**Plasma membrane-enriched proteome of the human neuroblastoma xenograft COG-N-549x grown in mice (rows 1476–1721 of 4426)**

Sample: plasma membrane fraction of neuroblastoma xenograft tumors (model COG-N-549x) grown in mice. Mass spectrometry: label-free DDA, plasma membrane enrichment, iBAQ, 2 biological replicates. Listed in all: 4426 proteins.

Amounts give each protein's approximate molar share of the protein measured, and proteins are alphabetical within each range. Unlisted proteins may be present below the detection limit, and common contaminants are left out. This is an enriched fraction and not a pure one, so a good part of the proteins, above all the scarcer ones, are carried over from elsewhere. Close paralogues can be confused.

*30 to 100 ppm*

| Symbol | Protein | Annotated in |
| --- | --- | --- |
| AAAS | Aladin | nucleus and nuclear pore complex |
| ABCB6 | ATP-binding cassette sub-family B member 6 | cell membrane and mitochondrion |
| ABI1 | Abl interactor 1 | cytoplasm and nucleus |
| ACBD3 | Golgi resident protein GCP60 | Golgi and mitochondrion |
| ACE | Angiotensin-converting enzyme | cell membrane and cytoplasm |
| ACP2 | Lysosomal acid phosphatase | lysosome |
| ACTL6A | Actin-like protein 6A | nucleus |
| ADD2 | Beta-adducin | cytoplasm and cytoskeleton |
| ADPRS | ADP-ribosylhydrolase ARH3 | nucleus and cytoplasm |
| AIFM1 | Apoptosis-inducing factor 1, mitochondrial | mitochondrion and cytoplasm |
| AIMP1 | Aminoacyl tRNA synthase complex-interacting multifunctional protein 1 | nucleus and cytoplasm |
| AP1S1 | AP-1 complex subunit sigma-1A | Golgi and cytoplasmic vesicle membrane |
| AP2A1 | AP-2 complex subunit alpha-1 | cell membrane and membrane |
| AP3D1 | AP-3 complex subunit delta-1 | cytoplasm and Golgi |
| AP5Z1 | AP-5 complex subunit zeta-1 | cytoplasm and nucleus |
| APOO | MICOS complex subunit MIC26 | mitochondrion and secreted |
| APPL1 | DCC-interacting protein 13-alpha | early endosome membrane and nucleus |
| ARMCX3 | Armadillo repeat-containing X-linked protein 3 | mitochondrion and cytoplasm |
| ATP8A1 | Phospholipid-transporting ATPase IA | cytoplasmic vesicle and secretory vesicle |
| AUP1 | Lipid droplet-regulating VLDL assembly factor AUP1 | endoplasmic reticulum and lipid droplet |
| BLVRB | Flavin reductase (NADPH) | cytoplasm |
| BRI3BP | BRI3-binding protein | mitochondrion |
| BUB3 | Mitotic checkpoint protein BUB3 | nucleus and chromosome |
| BZW1 | eIF5-mimic protein 2 |  |
| BZW2 | eIF5-mimic protein 1 | cytoplasm |
| CACNA2D2 | Voltage-dependent calcium channel subunit alpha-2/delta-2 | membrane |
| CACNG4 | Voltage-dependent calcium channel gamma-4 subunit | cell membrane |
| CAPN2 | Calpain-2 catalytic subunit | cytoplasm and cell membrane |
| CAPNS1 | Calpain small subunit 1 | cytoplasm and cell membrane |
| CAPRIN1 | Caprin-1 | cytoplasm and cytoplasmic ribonucleoprotein granule |
| CBARP | Voltage-dependent calcium channel beta subunit-associated regulatory protein | cytoplasmic vesicle and secretory vesicle |
| CBX5 | Chromobox protein homolog 5 | nucleus and chromosome |
| CDC42SE2 | CDC42 small effector protein 2 | cytoplasm and cytoskeleton |
| CDK5 | Cyclin-dependent kinase 5 | cytoplasm and nucleus |
| CDK6 | Cyclin-dependent kinase 6 | cytoplasm and nucleus |
| CDKN1C | Cyclin-dependent kinase inhibitor 1C | nucleus |
| CERS6 | Ceramide synthase 6 | endoplasmic reticulum |
| CHIC2 | Cysteine-rich hydrophobic domain-containing protein 2 | cell membrane and cytoplasmic vesicle |
| CKS1B | Cyclin-dependent kinases regulatory subunit 1 |  |
| CLPTM1 | Putative lipid scramblase CLPTM1 | membrane |
| CNRIP1 | CB1 cannabinoid receptor-interacting protein 1 |  |
| COL6A1 | Collagen alpha-1(VI) chain | secreted and extracellular space |
| COPS7A | COP9 signalosome complex subunit 7a | cytoplasm and nucleus |
| CORO1B | Coronin-1B | cytoplasm and cytoskeleton |
| COX7A2L | Cytochrome c oxidase subunit 7A2-like, mitochondrial | mitochondrion |
| CRTAP | Cartilage-associated protein | secreted and extracellular space |
| CS | Citrate synthase, mitochondrial | mitochondrion |
| CSK | Tyrosine-protein kinase CSK | cytoplasm and cell membrane |
| CSNK2A2 | Casein kinase II subunit alpha' | nucleus and cytoplasm |
| CUL3 | Cullin-3 | nucleus and Golgi |
| CUL5 | Cullin-5 | nucleus |
| CYFIP1 | Cytoplasmic FMR1-interacting protein 1 | cytoplasm and perinuclear region |
| DCTN1 | Dynactin subunit 1 | cytoplasm and cytoskeleton |
| DDT/DDTL | D-dopachrome decarboxylase | cytoplasm |
| DDX17 | Probable ATP-dependent RNA helicase DDX17 | nucleus and nucleolus |
| DERL2 | Derlin-2 | endoplasmic reticulum |
| DHRS7 | Dehydrogenase/reductase SDR family member 7 | endoplasmic reticulum |
| DHX15 | ATP-dependent RNA helicase DHX15 | nucleus and nucleolus |
| DMTN | Dematin | cytoplasm and cytosol |
| DNAJC13 | DnaJ homolog subfamily C member 13 | early endosome and early endosome membrane |
| DNAJC3 | DnaJ homolog subfamily C member 3 | endoplasmic reticulum |
| DNAJC9 | DnaJ homolog subfamily C member 9 | nucleus and cytoplasm |
| DNMT1 | DNA (cytosine-5)-methyltransferase 1 | nucleus |
| DOLPP1 | Dolichyldiphosphatase 1 | endoplasmic reticulum |
| DPP3 | Dipeptidyl peptidase 3 | cytoplasm and cytosol |
| DYNC1LI2 | Cytoplasmic dynein 1 light intermediate chain 2 | cytoplasm and cytoskeleton |
| EBAG9 | Receptor-binding cancer antigen expressed on SiSo cells | Golgi |
| ECE1 | Endothelin-converting enzyme 1 | cell membrane |
| EDC4 | Enhancer of mRNA-decapping protein 4 | cytoplasm and p-body |
| EFHD2 | EF-hand domain-containing protein D2 | membrane raft |
| EFNB2 | Ephrin-B2 | cell membrane and cell junction |
| EHD4 | EH domain-containing protein 4 | early endosome membrane and recycling endosome membrane |
| EIF3A | Eukaryotic translation initiation factor 3 subunit A | cytoplasm |
| EIF3D | Eukaryotic translation initiation factor 3 subunit D | cytoplasm |
| EIF3J | Eukaryotic translation initiation factor 3 subunit J | cytoplasm |
| EMC8 | ER membrane protein complex subunit 8 | endoplasmic reticulum |
| ENO3 | Beta-enolase | cytoplasm |
| EPN1 | Epsin-1 | cytoplasm and cell membrane |
| ERGIC3 | Endoplasmic reticulum-Golgi intermediate compartment protein 3 | endoplasmic reticulum and Golgi |
| ESYT2 | Extended synaptotagmin-2 | cell membrane and endoplasmic reticulum |
| FAM20B | Glycosaminoglycan xylosylkinase | Golgi |
| FARSA | Phenylalanine--tRNA ligase alpha subunit | cytoplasm |
| FLVCR1 | Choline/ethanolamine transporter FLVCR1 | cell membrane and mitochondrion |
| FNDC3A | Fibronectin type-III domain-containing protein 3A | Golgi |
| FNTA | Protein farnesyltransferase/geranylgeranyltransferase type-1 subunit alpha |  |
| FYCO1 | FYVE and coiled-coil domain-containing protein 1 | cytoplasmic vesicle and autophagosome |
| G3BP2 | Ras GTPase-activating protein-binding protein 2 | cytoplasm and stress granule |
| GBA1 | Lysosomal acid glucosylceramidase | lysosome |
| GDAP1L1 | Ganglioside-induced differentiation-associated protein 1-like 1 |  |
| GLUL | Glutamine synthetase | cytoplasm and cytosol |
| GNAS | Neuroendocrine secretory protein 55 | cytoplasmic vesicle and secretory vesicle |
| GNS | N-acetylglucosamine-6-sulfatase | lysosome |
| GPC1 | Glypican-1 | cell membrane and endosome |
| GPC2 | Glypican-2 | cell membrane and secreted |
| GPX7 | Glutathione peroxidase 7 | secreted |
| GRID1 | Glutamate receptor ionotropic, delta-1 | postsynaptic cell membrane |
| GSTM3 | Glutathione S-transferase Mu 3 | cytoplasm |
| HDHD2 | Haloacid dehalogenase-like hydrolase domain-containing protein 2 |  |
| HGS | Hepatocyte growth factor-regulated tyrosine kinase substrate | cytoplasm and early endosome membrane |
| HIGD2A | HIG1 domain family member 2A, mitochondrial | mitochondrion |
| HLA-A | HLA class I histocompatibility antigen, A alpha chain | cell membrane and endoplasmic reticulum |
| HMOX1 | Heme oxygenase 1 | endoplasmic reticulum |
| HNRNPM | Heterogeneous nuclear ribonucleoprotein M | nucleus and nucleolus |
| HPCAL1 | Hippocalcin-like protein 1 | membrane |
| HS2ST1 | Heparan sulfate 2-O-sulfotransferase 1 | Golgi |
| HSBP1 | Heat shock factor-binding protein 1 | nucleus |
| HSD17B4 | Peroxisomal multifunctional enzyme type 2 | peroxisome |
| HSPA2 | Heat shock-related 70 kDa protein 2 | cytoplasm and cytoskeleton |
| IDI1 | Isopentenyl-diphosphate Delta-isomerase 1 | peroxisome |
| ILK | Scaffold protein ILK | cell junction and focal adhesion |
| ISLR2 | Immunoglobulin superfamily containing leucine-rich repeat protein 2 | cell membrane |
| ISOC1 | Isochorismatase domain-containing protein 1 |  |
| ITGA3 | Integrin alpha-3 | cell membrane and cell projection |
| KARS1 | Lysine--tRNA ligase | cytoplasm and cytosol |
| KDSR | 3-ketodihydrosphingosine reductase | endoplasmic reticulum |
| KHSRP | Far upstream element-binding protein 2 | nucleus and cytoplasm |
| LANCL2 | LanC-like protein 2 | nucleus and cytoplasm |
| LARS1 | Leucine--tRNA ligase, cytoplasmic | cytoplasm |
| LEPROTL1 | Leptin receptor overlapping transcript-like 1 | membrane |
| LMNB2 | Lamin-B2 | nucleus |
| LRRC8C | Volume-regulated anion channel subunit LRRC8C | cell membrane and endoplasmic reticulum |
| MAGOH | Protein mago nashi homolog | nucleus and cytoplasm |
| MAP4 | Microtubule-associated protein 4 | cytoplasm and cytoskeleton |
| MFAP4 | Microfibril-associated glycoprotein 4 | secreted and extracellular space |
| MPC1 | Mitochondrial pyruvate carrier 1 | mitochondrion |
| MPV17 | Mitochondrial inner membrane protein Mpv17 | mitochondrion |
| MTAP | S-methyl-5'-thioadenosine phosphorylase | cytoplasm and nucleus |
| MYCBP | c-Myc-binding protein | cytoplasm and nucleus |
| MYL9 | Myosin regulatory light polypeptide 9 | cytoplasm and cytoskeleton |
| MYOF | Myoferlin | cell membrane and nucleus |
| MYRIP | Rab effector MyRIP | cytoplasm and perinuclear region |
| NACA | Nascent polypeptide-associated complex subunit alpha, muscle-specific form | cytoplasm and nucleus |
| NANS | N-acetylneuraminate-9-phosphate synthase |  |
| NAT14 | Probable N-acetyltransferase 14 | membrane |
| NCBP1 | Nuclear cap-binding protein subunit 1 | nucleus and cytoplasm |
| NDUFA3 | NADH dehydrogenase [ubiquinone] 1 alpha subcomplex subunit 3 | mitochondrion |
| NDUFA9 | NADH dehydrogenase [ubiquinone] 1 alpha subcomplex subunit 9, mitochondrial | mitochondrion |
| NDUFB10 | NADH dehydrogenase [ubiquinone] 1 beta subcomplex subunit 10 | mitochondrion |
| NECTIN3 | Nectin-3 | cell membrane and postsynaptic cell membrane |
| NHERF1 | Na(+)/H(+) exchange regulatory cofactor NHE-RF1 | cytoplasm and apical cell membrane |
| NIPA1 | Magnesium transporter NIPA1 | cell membrane and early endosome |
| NONO | Non-POU domain-containing octamer-binding protein | nucleus and nucleolus |
| NPLOC4 | Nuclear protein localization protein 4 homolog | cytoplasm and cytosol |
| NPY | Pro-neuropeptide Y | secreted and cytoplasmic vesicle |
| NRP2 | Neuropilin-2 | membrane and secreted |
| NTHL1 | Endonuclease III-like protein 1 | nucleus and mitochondrion |
| NTPCR | Cancer-related nucleoside-triphosphatase |  |
| NUCB2 | Nucleobindin-2 | Golgi and membrane |
| OCC1 | Overexpressed in colon carcinoma 1 protein |  |
| ODR4 | Protein odr-4 homolog | membrane |
| OSBPL8 | Oxysterol-binding protein-related protein 8 | endoplasmic reticulum and nucleus |
| PARVA | Alpha-parvin | cell junction and focal adhesion |
| PCMT1 | Protein-L-isoaspartate(D-aspartate) O-methyltransferase | cytoplasm and cytosol |
| PDE6D | Retinal rod rhodopsin-sensitive cGMP 3',5'-cyclic phosphodiesterase subunit delta | cytoplasm and cytosol |
| PEX14 | Peroxisomal membrane protein PEX14 | peroxisome |
| PICK1 | PRKCA-binding protein | cytoplasm and perinuclear region |
| PIP4K2B | Phosphatidylinositol 5-phosphate 4-kinase type-2 beta | endoplasmic reticulum and cell membrane |
| PIP4P1 | Type 1 phosphatidylinositol 4,5-bisphosphate 4-phosphatase | late endosome membrane and lysosome |
| PLEKHA6 | Pleckstrin homology domain-containing family A member 6 |  |
| PLXNA1 | Plexin-A1 | cell membrane |
| PMVK | Phosphomevalonate kinase | cytoplasm and cytosol |
| PODXL | Podocalyxin | apical cell membrane and cell projection |
| PODXL2 | Podocalyxin-like protein 2 | membrane |
| PPP2R5D | Serine/threonine-protein phosphatase 2A 56 kDa regulatory subunit delta isoform | cytoplasm and nucleus |
| PPP3R1 | Calcineurin subunit B type 1 | cytoplasm and cytosol |
| PPP5C | Serine/threonine-protein phosphatase 5 | nucleus and cytoplasm |
| PREB | Guanine nucleotide-exchange factor SEC12 | endoplasmic reticulum and nucleus |
| PRKDC | DNA-dependent protein kinase catalytic subunit | nucleus and nucleolus |
| PRKRA | Interferon-inducible double-stranded RNA-dependent protein kinase activator A | cytoplasm and perinuclear region |
| PRRC1 | Protein PRRC1 | Golgi and cytoplasm |
| PSENEN | Gamma-secretase subunit PEN-2 | endoplasmic reticulum and Golgi |
| PSMD5 | 26S proteasome non-ATPase regulatory subunit 5 |  |
| PTPN11 | Tyrosine-protein phosphatase non-receptor type 11 | cytoplasm and nucleus |
| PTPRA | Receptor-type tyrosine-protein phosphatase alpha | cell membrane and cell junction |
| PTPRG | Receptor-type tyrosine-protein phosphatase gamma | membrane |
| QARS1 | Glutamine--tRNA ligase | cytoplasm and cytosol |
| RAB4A | Ras-related protein Rab-4A | membrane and cytoplasm |
| RAD23A | UV excision repair protein RAD23 homolog A | nucleus |
| RBBP7 | Histone-binding protein RBBP7 | nucleus |
| RBM8A | RNA-binding protein 8A | nucleus and cytoplasm |
| RBMX | RNA-binding motif protein, X chromosome | nucleus |
| RDX | Radixin | cell membrane and cytoplasm |
| RHOT1 | Mitochondrial Rho GTPase 1 | mitochondrion |
| RHOT2 | Mitochondrial Rho GTPase 2 | mitochondrion |
| RNF7 | RING-box protein 2 | cytoplasm and nucleus |
| ROMO1 | Reactive oxygen species modulator 1 | mitochondrion |
| RPA1 | Replication protein A 70 kDa DNA-binding subunit | nucleus and pml body |
| RTN3 | Reticulon-3 | endoplasmic reticulum and Golgi |
| S100A16 | Protein S100-A16 | nucleus and nucleolus |
| SDHC | Succinate dehydrogenase cytochrome b560 subunit, mitochondrial | mitochondrion |
| SERINC1 | Serine incorporator 1 | endoplasmic reticulum |
| SFXN3 | Sideroflexin-3 | mitochondrion |
| SGPL1 | Sphingosine-1-phosphate lyase 1 | endoplasmic reticulum |
| SH3GLB1 | Endophilin-B1 | cytoplasm and Golgi |
| SKIC8 | Superkiller complex protein 8 | nucleus and cytoplasm |
| SLC12A7 | Solute carrier family 12 member 7 | cell membrane |
| SLC35A2 | UDP-galactose translocator | endoplasmic reticulum and Golgi |
| SLC43A3 | Equilibrative nucleobase transporter 1 | basolateral cell membrane |
| SLC5A6 | Sodium-dependent multivitamin transporter | cell membrane and apical cell membrane |
| SLC6A2 | Sodium-dependent noradrenaline transporter | cell membrane and cell projection |
| SMAP | Small acidic protein |  |
| SNAPIN | SNARE-associated protein Snapin | membrane and cytoplasm |
| SNRNP200 | U5 small nuclear ribonucleoprotein 200 kDa helicase | nucleus |
| SNRPF | Small nuclear ribonucleoprotein F | cytoplasm and cytosol |
| SNRPG/SNRPGP15 | Small nuclear ribonucleoprotein G | cytoplasm and cytosol |
| SNU13 | NHP2-like protein 1 | nucleus and nucleolus |
| SNX2 | Sorting nexin-2 | early endosome membrane and cell projection |
| SPTA1 | Spectrin alpha chain, erythrocytic 1 | cytoplasm and cytoskeleton |
| SPTLC2 | Serine palmitoyltransferase 2 | endoplasmic reticulum |
| SRP68 | Signal recognition particle subunit SRP68 | cytoplasm and nucleus |
| SRP72 | Signal recognition particle subunit SRP72 | cytoplasm and endoplasmic reticulum |
| STK24 | Serine/threonine-protein kinase 24 | cytoplasm and nucleus |
| STX10 | Syntaxin-10 | Golgi |
| SUCLA2 | Succinate--CoA ligase [ADP-forming] subunit beta, mitochondrial | mitochondrion |
| SUMO1 | Small ubiquitin-related modifier 1 | nucleus and cytoplasm |
| SUPT16H | FACT complex subunit SPT16 | nucleus and chromosome |
| SYNGR2 | Synaptogyrin-2 | cytoplasmic vesicle membrane and cytoplasmic vesicle |
| SYT1 | Synaptotagmin-1 | cytoplasmic vesicle and secretory vesicle membrane |
| TENM4 | Teneurin-4 | cell membrane and cell projection |
| TFRC | Transferrin receptor protein 1 | cell membrane and melanosome |
| THEM6 | Protein THEM6 | secreted |
| TIMM13 | Mitochondrial import inner membrane translocase subunit Tim13 | mitochondrion |
| TMED1 | Transmembrane emp24 domain-containing protein 1 | cell membrane and endoplasmic reticulum |
| TMEM178B | Transmembrane protein 178B | membrane |
| TMEM192 | Transmembrane protein 192 | lysosome and late endosome |
| TMOD2 | Tropomodulin-2 | cytoplasm and cytoskeleton |
| TOR1A | Torsin-1A | endoplasmic reticulum and nucleus |
| TPD52 | Tumor protein D52 |  |
| TRAPPC3 | Trafficking protein particle complex subunit 3 | Golgi and endoplasmic reticulum |
| TRAPPC6B | Trafficking protein particle complex subunit 6B | Golgi and endoplasmic reticulum |
| TSPAN13 | Tetraspanin-13 | membrane |
| TWF2 | Twinfilin-2 | cytoplasm and cytoskeleton |
| UBE2E2 | Ubiquitin-conjugating enzyme E2 E2 |  |
| UBE2G1 | Ubiquitin-conjugating enzyme E2 G1 |  |
| UBE2Q1 | Ubiquitin-conjugating enzyme E2 Q1 | nucleus and cell projection |
| UBE2R2 | Ubiquitin-conjugating enzyme E2 R2 |  |
| UBE2V2 | Ubiquitin-conjugating enzyme E2 variant 2 |  |
| UBE2Z | Ubiquitin-conjugating enzyme E2 Z | cytoplasm and nucleus |
| UBFD1 | Ubiquitin domain-containing protein UBFD1 |  |
| VCL | Vinculin | cell membrane and cell junction |
| VEGFA | Vascular endothelial growth factor A, long form | cytoplasm and nucleus |
| WARS1 | Tryptophan--tRNA ligase, cytoplasmic | cytoplasm |
| WASF1 | Actin-binding protein WASF1 | cytoplasm and cytoskeleton |
| XKR7 | XK-related protein 7 | cell membrane |
| YES1 | Tyrosine-protein kinase Yes | cell membrane and cytoplasm |
| YIPF2 | Protein YIPF2 | Golgi and late endosome membrane |